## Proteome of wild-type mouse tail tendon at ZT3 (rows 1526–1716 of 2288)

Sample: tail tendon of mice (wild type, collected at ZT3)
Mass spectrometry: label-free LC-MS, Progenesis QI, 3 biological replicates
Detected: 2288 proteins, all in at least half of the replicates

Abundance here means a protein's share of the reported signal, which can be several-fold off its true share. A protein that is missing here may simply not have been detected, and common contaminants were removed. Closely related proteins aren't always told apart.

| gene name | protein name | share (ppm) |
| --- | --- | --- |
| Klc1 | Kinesin light chain 1 | 9.8 |
| Cox7c | Cytochrome c oxidase subunit 7C, mitochondrial | 9.8 |
| Anp32a | Acidic leucine-rich nuclear phosphoprotein 32 family member A | 9.7 |
| Psma4 | Proteasome subunit alpha type | 9.7 |
| Smarcc2 | SWI/SNF complex subunit SMARCC2 | 9.7 |
| Ttc7b | Tetratricopeptide repeat protein 7B | 9.7 |
| Gmppa | Mannose-1-phosphate guanylyltransferase regulatory subunit alpha | 9.6 |
| Nploc4 | Putative uncharacterized protein | 9.6 |
| Tmed7 | Protein Tmed7 | 9.6 |
| Uap1l1 | UDP-N-acetylhexosamine pyrophosphorylase-like protein 1 | 9.6 |
| Gls | Glutaminase kidney isoform, mitochondrial | 9.5 |
| Cbr2 | Carbonyl reductase [NADPH] 2 | 9.5 |
| S100a11 | Protein S100-A11 | 9.4 |
| Bcat2 | Branched-chain-amino-acid aminotransferase, mitochondrial | 9.4 |
| Cpxm1 | Probable carboxypeptidase X1 | 9.4 |
| Cisd1 | CDGSH iron-sulfur domain-containing protein 1 | 9.4 |
| Gm17430 | Protein Gm17430 | 9.4 |
| Galk1 | Putative uncharacterized protein | 9.3 |
| Cygb | Cytoglobin | 9.3 |
| Mapk1 | Mitogen-activated protein kinase | 9.3 |
| Iars1 | Isoleucine--tRNA ligase, cytoplasmic | 9.2 |
| Abcf2 | ATP-binding cassette sub-family F member 2 | 9.2 |
| Pgp | Putative uncharacterized protein | 9.2 |
| Lin7c | Putative uncharacterized protein | 9.2 |
| Igf2bp3 | Y-box binding protein | 9.1 |
| Mogs | Mannosyl-oligosaccharide glucosidase | 9.1 |
| Trim28 | Transcription intermediary factor 1-beta | 9.1 |
| Ndufa6 | NADH dehydrogenase [ubiquinone] 1 alpha subcomplex subunit 6 | 9.1 |
| A0A0A0UEG7 | Envelope protein | 9.1 |
| Hexim1 | Protein HEXIM1 | 9 |
| Ube2d2 | Ubiquitin-conjugating enzyme E2 D2 | 9 |
| Cops4 | COP9 signalosome complex subunit 4 | 9 |
| U2af2 | Splicing factor U2AF 65 kDa subunit | 9 |
| Timp1 | Metalloproteinase inhibitor 1 | 9 |
| Ctnna3 | Catenin alpha-3 | 9 |
| Gna11 | Guanine nucleotide-binding protein subunit alpha-11 | 9 |
| Ahcyl1 | S-adenosylhomocysteine hydrolase-like protein 1 | 8.9 |
| Rps6ka1 | Ribosomal protein S6 kinase | 8.9 |
| Psmb4 | Proteasome subunit beta type-4 | 8.9 |
| Snrpd2 | Small nuclear ribonucleoprotein Sm D2 | 8.9 |
| Aimp2 | Aminoacyl tRNA synthase complex-interacting multifunctional protein 2 | 8.9 |
| Tax1bp3 | Tax1-binding protein 3 | 8.9 |
| Zrsr1 | Uncharacterized protein | 8.9 |
| Arhgap42 | Rho GTPase-activating protein 42 | 8.9 |
| Acot7 | Cytosolic acyl coenzyme A thioester hydrolase | 8.9 |
| Bsg | Basigin | 8.8 |
| Ppp2ca | Serine/threonine-protein phosphatase 2A catalytic subunit alpha isoform | 8.8 |
| Dnajc8 | DnaJ homolog subfamily C member 8 | 8.8 |
| Pdlim3 | PDZ and LIM domain protein 3 | 8.8 |
| Hadh | Hydroxyacyl-coenzyme A dehydrogenase, mitochondrial | 8.8 |
| Ap3d1 | AP-3 complex subunit delta-1 | 8.8 |
| Gpc1 | Glypican-1 | 8.7 |
| Gmds | GDP-mannose 4,6 dehydratase | 8.7 |
| Eif3e | Eukaryotic translation initiation factor 3 subunit E | 8.7 |
| Dhrs7 | Dehydrogenase/reductase SDR family member 7 | 8.7 |
| Ptpa | Serine/threonine-protein phosphatase 2A activator | 8.7 |
| Sfxn1 | Sideroflexin-1 | 8.6 |
| Plekhd1 | Pleckstrin homology domain-containing family D member 1 | 8.6 |
| Orm2 | Alpha-1-acid glycoprotein 2 | 8.6 |
| Cotl1 | Coactosin-like protein | 8.6 |
| Rbmxl1 | RNA binding motif protein, X-linked-like-1 | 8.6 |
| Rpl36a | 60S ribosomal protein L36a | 8.5 |
| 0610037L13Rik | Protein 0610037L13Rik | 8.5 |
| Rusc1 | AP-4 complex accessory subunit RUSC1 | 8.5 |
| Psmb6 | Proteasome subunit beta type-6 | 8.5 |
| Dpp3 | Dipeptidyl peptidase 3 | 8.4 |
| Dnaja2 | DnaJ homolog subfamily A member 2 | 8.4 |
| Lamp1 | Lysosome-associated membrane glycoprotein 1 | 8.4 |
| Lgmn | Legumain | 8.4 |
| Lpp | Lipoma-preferred partner homolog | 8.4 |
| Serping1 | Plasma protease C1 inhibitor | 8.4 |
| Anxa3 | Annexin A3 | 8.4 |
| Gas1 | Growth arrest-specific protein 1 | 8.4 |
| Aldh1a2 | Retinal dehydrogenase 2 | 8.4 |
| Stat3 | Signal transducer and activator of transcription | 8.4 |
| Nsfl1c | NSFL1 cofactor p47 | 8.3 |
| Itgb6 | Integrin beta | 8.3 |
| Atp6v1h | V-type proton ATPase subunit H | 8.3 |
| Arhgef1 | Rho guanine nucleotide exchange factor 1 | 8.3 |
| Prkar1a | cAMP-dependent protein kinase type I-alpha regulatory subunit | 8.3 |
| Psmd4 | Putative uncharacterized protein | 8.3 |
| Atp5f1 | ATP synthase subunit b | 8.2 |
| Commd3 | COMM domain-containing protein 3 | 8.2 |
| Scp2 | Non-specific lipid-transfer protein | 8.2 |
| Ighv4-1 | Protein Ighv4-1 | 8.2 |
| Atp6v1b1 | V-type proton ATPase subunit B, kidney isoform | 8.2 |
| Rab22a | Ras-related protein Rab-22A | 8.1 |
| Tmx3 | Protein disulfide-isomerase TMX3 | 8.1 |
| Psma6 | Proteasome subunit alpha type-6 | 8.1 |
| Snx12 | Sorting nexin-12 | 8.1 |
| Fcho2 | F-BAR domain only protein 2 | 8.1 |
| Prps1 | Ribose-phosphate pyrophosphokinase 1 | 8.1 |
| Spcs3 | Signal peptidase complex subunit 3 | 8.1 |
| Rcn3 | Reticulocalbin-3 | 8 |
| Tbl2 | Putative uncharacterized protein | 8 |
| Plekhf1 | Pleckstrin homology domain-containing family F member 1 | 8 |
| Rab31 | RAB31, member RAS oncogene family | 8 |
| Nrp1 | Neuropilin-1 | 8 |
| Drp2 | Dystrophin-related protein 2 | 8 |
| Man1a1 | Mannosyl-oligosaccharide 1,2-alpha-mannosidase IA | 8 |
| Sccpdh | Saccharopine dehydrogenase-like oxidoreductase | 7.9 |
| Prmt1 | Protein arginine N-methyltransferase 1 | 7.9 |
| Rcc1 | Regulator of chromosome condensation | 7.9 |
| Rap2c | Ras-related protein Rap-2c | 7.9 |
| Timm44 | Timm44 protein | 7.9 |
| Aldoc | Fructose-bisphosphate aldolase C | 7.9 |
| Cpz | Carboxypeptidase Z | 7.8 |
| Psmc1 | 26S proteasome regulatory subunit 4 | 7.8 |
| Oplah | 5-oxoprolinase | 7.8 |
| Glul | Glutamine synthetase | 7.7 |
| Nrg2 | Pro-neuregulin-2, membrane-bound isoform | 7.7 |
| Pf4 | C-X-C motif chemokine | 7.7 |
| Pdgfrb | Platelet-derived growth factor receptor beta | 7.7 |
| Myo1e | Unconventional myosin-Ie | 7.6 |
| Clta | Clathrin light chain A | 7.6 |
| Cand1 | Cullin-associated NEDD8-dissociated protein 1 | 7.6 |
| Snu13 | NHP2-like protein 1 | 7.6 |
| Pycr2 | Pyrroline-5-carboxylate reductase | 7.6 |
| Arf5 | ADP-ribosylation factor 5 | 7.6 |
| Snrpb | Small nuclear ribonucleoprotein-associated protein B | 7.6 |
| Txndc17 | Thioredoxin domain-containing protein 17 | 7.5 |
| Abca9 | ATP-binding cassette sub-family A member 9 | 7.5 |
| Tra2b | Transformer-2 protein homolog beta | 7.4 |
| Golim4 | Golgi integral membrane protein 4 | 7.4 |
| Maob | Amine oxidase [flavin-containing] B | 7.4 |
| Nfia | Nuclear factor 1 A-type | 7.4 |
| Ndufa7 | NADH dehydrogenase | 7.4 |
| Qki | KH domain-containing RNA-binding protein QKI | 7.3 |
| Cbx3 | Chromobox protein homolog 3 | 7.3 |
| Egfr | Epidermal growth factor receptor | 7.3 |
| Rps27 | 40S ribosomal protein S27 | 7.3 |
| Uba2 | SUMO-activating enzyme subunit 2 | 7.3 |
| Ssr3 | Translocon-associated protein subunit gamma | 7.3 |
| Aox3 | Aldehyde oxidase 3 | 7.3 |
| Ano10 | Anoctamin-10 | 7.3 |
| Phgdh | D-3-phosphoglycerate dehydrogenase | 7.2 |
| Psmb3 | Proteasome subunit beta type-3 | 7.2 |
| Dclk1 | MKIAA0369 protein | 7.2 |
| Lyz2 | Lysozyme C-2 | 7.2 |
| C8g | Complement component C8 gamma chain | 7.2 |
| Nap1l1 | Nucleosome assembly protein 1-like 1 | 7.2 |
| Snrpn | Small nuclear ribonucleoprotein-associated protein | 7.1 |
| Spcs2 | Signal peptidase complex subunit 2 | 7 |
| Arhgap1 | Rho GTPase-activating protein 1 | 7 |
| Fkbp11 | Peptidyl-prolyl cis-trans isomerase FKBP11 | 7 |
| Rsu1 | Putative uncharacterized protein | 6.9 |
| Pcyt1a | Choline-phosphate cytidylyltransferase A | 6.9 |
| Hspb6 | Heat shock protein beta-6 | 6.9 |
| Sec24b | Protein transport protein Sec24B | 6.9 |
| Pspc1 | Paraspeckle component 1 | 6.9 |
| Crkl | Crk-like protein | 6.9 |
| Lsm2 | G7b alternative form | 6.8 |
| Psmd9 | Proteasome (Prosome, macropain) 26S subunit, non-ATPase, 9 | 6.8 |
| Crabp2 | Cellular retinoic acid-binding protein 2 | 6.8 |
| Map1lc3a | Microtubule-associated protein 1 light chain 3 alpha | 6.8 |
| C9 | Complement component 9 | 6.7 |
| Pdxk | Pyridoxal kinase | 6.7 |
| Luc7l2 | Putative uncharacterized protein | 6.7 |
| Pfn2 | Profilin-2 | 6.7 |
| Cage1 | Cancer-associated gene 1 protein homolog | 6.7 |
| Q3U0Y9 | Phenylalanine--tRNA ligase alpha subunit | 6.7 |
| Dhrs1 | Dehydrogenase/reductase SDR family member 1 | 6.7 |
| Lin7a | Protein lin-7 homolog A | 6.6 |
| Mcpt1 | Mast cell protease 1 | 6.6 |
| Pacrgl | PACRG-like protein | 6.6 |
| Fabp5 | Putative uncharacterized protein | 6.6 |
| Eif3g | Eukaryotic translation initiation factor 3 subunit G | 6.6 |
| Ttr | Transthyretin | 6.6 |
| Dars1 | Aspartate--tRNA ligase, cytoplasmic | 6.5 |
| Cst3 | Cystatin-C | 6.5 |
| Tagln3 | Transgelin-3 | 6.5 |
| Idh3b | Isocitrate dehydrogenase | 6.5 |
| Dnajc25 | DnaJ homolog subfamily C member 25 | 6.5 |
| Napg | Gamma-soluble NSF attachment protein | 6.4 |
| Gm4788 | EG214403 protein | 6.4 |
| Rtn3 | Reticulon-3 | 6.4 |
| Plpp3 | Phospholipid phosphatase 3 | 6.4 |
| Glo1 | Lactoylglutathione lyase | 6.3 |
| Uqcrq | Cytochrome b-c1 complex subunit 8 | 6.3 |
| Zfp280d | Zinc finger protein 280D | 6.3 |
| Cpne2 | Copine-2 | 6.3 |
| Dnajc11 | DnaJ homolog subfamily C member 11 | 6.2 |
| Map1lc3b | Microtubule-associated protein 1 light chain 3 beta | 6.2 |
| Tsn | Translin | 6.2 |
| Puf60 | Poly(U)-binding-splicing factor PUF60 | 6.2 |
| Hebp1 | Heme-binding protein 1 | 6.2 |
| Aldh7a1 | Alpha-aminoadipic semialdehyde dehydrogenase | 6.2 |
| Wdr5 | Putative uncharacterized protein | 6.2 |
| Pgm3 | Phosphoacetylglucosamine mutase | 6.2 |
| Rab2b | Ras-related protein Rab-2B | 6.2 |
| Emc1 | C230096C10Rik protein | 6.1 |